NLaz – Neural lazarillo, isoform B in Drosophila melanogaster [M9PBN2]

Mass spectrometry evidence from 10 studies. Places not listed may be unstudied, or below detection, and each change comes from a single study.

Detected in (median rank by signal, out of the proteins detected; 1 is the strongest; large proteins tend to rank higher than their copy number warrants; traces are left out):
female reproductive tract; #570 of 1700 (1 study)
whole body; #1400 of 4900 (2 studies, 1200 to 1600)
male accessory gland; #980 of 1600 (1 study)
head; #1800 of 5300 (3 studies, 1400 to 2100)
testis; #2000 of 5700 (1 study)

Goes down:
P. entomophila infection (6 h) vs uninfected — dissected guts of adult male Drosophila melanogaster — 2.4× (n=5)
P. entomophila infection (16 h) vs uninfected — dissected guts of adult male Drosophila melanogaster — 2.8× (n=5)
salm knockdown vs wild type — indirect flight muscles of adult Drosophila melanogaster — 1.7× (n=2)
heterozygous atg2 mutation vs mtDNA mutator alone — whole third instar Drosophila melanogaster larvae — 2.5× (n=4)
Lsp2 knockdown vs control — Drosophila melanogaster prepupae — 1.7× (n=6)

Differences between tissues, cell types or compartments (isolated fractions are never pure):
jump muscle vs flight muscle — Drosophila melanogaster — 3.1× lower (n=2)